== PE 42:7 ==

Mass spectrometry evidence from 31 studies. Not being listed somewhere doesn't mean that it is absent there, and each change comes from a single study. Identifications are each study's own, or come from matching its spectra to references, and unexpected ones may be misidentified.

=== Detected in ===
liver (Mus musculus) | 6 studies
retina (Mus musculus) | 3 studies
blood plasma (Homo sapiens) | 2 studies
kidney (Mus musculus) | 2 studies
sciatic nerve (Mus musculus) | 2 studies
basal ganglia (Mus musculus) | 2 studies
cerebellum (Mus musculus) | 2 studies
cerebral cortex (Mus musculus) | 2 studies
hippocampus (Mus musculus) | 2 studies
hypothalamus (Mus musculus) | 2 studies
medulla (Mus musculus) | 2 studies
midbrain (Mus musculus) | 2 studies
olfactory bulb (Mus musculus) | 2 studies
pons (Mus musculus) | 2 studies
thalamus (Mus musculus) | 2 studies
brain (Mus musculus) | 2 studies
blood serum (Mus musculus) | 2 studies
Huh7 cells (Homo sapiens) | 1 study
Huh-7 Lok cells (Homo sapiens) | 1 study
GSC 8-11 cells (Homo sapiens) | 1 study
prostate (Homo sapiens) | 1 study
22Rv1 cells (Homo sapiens) | 1 study
frontal cortex (Homo sapiens) | 1 study
RCC4 cells (Homo sapiens) | 1 study
brown adipose tissue (Mus musculus) | 1 study
eye (Mus musculus) | 1 study
blood plasma (Mus musculus) | 1 study
dorsal root ganglion (Mus musculus) | 1 study
skeletal muscle (Mus musculus) | 1 study
lung (Mus musculus) | 1 study
lung (Mus musculus with Mycobacterium tuberculosis) | 1 study
spinal cord (Mus musculus) | 1 study
mPDAC1 cells (Mus musculus) | 1 study
pancreatic cancer cells (Mus musculus) | 1 study
blood plasma (Rattus norvegicus) | 1 study
supraspinatus muscle (Rattus norvegicus) | 1 study
cultured cells (Trypanosoma brucei brucei) | 1 study

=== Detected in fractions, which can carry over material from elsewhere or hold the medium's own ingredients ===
frontal cortex, extracellular vesicles (Homo sapiens) | 1 study
skeletal muscle, mitochondria (Mus musculus) | 1 study
gastrocnemius muscle, mitochondria (Rattus norvegicus) | 1 study

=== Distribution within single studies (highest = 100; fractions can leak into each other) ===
Mus musculus: medulla 100, cerebellum 98, pons 96, midbrain 93, down to hippocampus 32

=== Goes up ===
lung of adult female BALB/c mice | 12 weeks after Mycobacterium tuberculosis infection vs uninfected | 1.6x (n=5)
KrasG12D; Trp53-null mouse pancreatic ductal adenocarcinoma cells (mPDAC1) cultured in TIFM | lipid-depleted vs lipid-replete serum, in TIFM | 2.2x (n=3)

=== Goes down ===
serum of female C57BL/6J mice bearing subcutaneous tumors | low-fiber purified diet vs chow, both with anti-PD-1 | 1.9x (n=8)
spinal cord of Plp1-iCKO-Myrf mice | Cre-positive (Myrf loss) vs Cre-negative, 12 weeks after tamoxifen | 2x (n=5)
spinal cord of Plp1-iCKO-Myrf mice | Cre-positive (Myrf loss) vs Cre-negative, 18 weeks after tamoxifen | 2.3x (n=8)
spinal cord of Plp1-iCKO-Myrf mice | Cre-positive (Myrf loss) vs Cre-negative, 24 weeks after tamoxifen | 2x (n=3)
left supraspinatus muscle of rats | 30 days after rotator cuff tear vs before tear | 2.1x (n=5)